# KPNA6 Importin subunit alpha, Oryctolagus cuniculus

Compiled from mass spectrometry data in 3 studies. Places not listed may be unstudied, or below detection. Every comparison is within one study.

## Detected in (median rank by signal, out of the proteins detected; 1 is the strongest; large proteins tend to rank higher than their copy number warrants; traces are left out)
- heart left ventricle | #1900 of 4300 (1 study)

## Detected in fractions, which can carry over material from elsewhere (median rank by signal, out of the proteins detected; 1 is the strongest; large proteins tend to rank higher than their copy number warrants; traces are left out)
- brain, extracellular vesicles | #430 of 1600 (1 study)

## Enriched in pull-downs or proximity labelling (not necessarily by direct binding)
- Oxa1 presequence-DHFR pull-down vs DHFR alone — anti-DHFR immunoprecipitates from rabbit reticulocyte lysate containing in vitro synthesized DHFR — quantified only in Oxa1-DHFR (n=3)
- Su9 presequence-DHFR pull-down vs DHFR alone — anti-DHFR immunoprecipitates from rabbit reticulocyte lysate containing in vitro synthesized DHFR — quantified only in Su9-DHFR (n=3)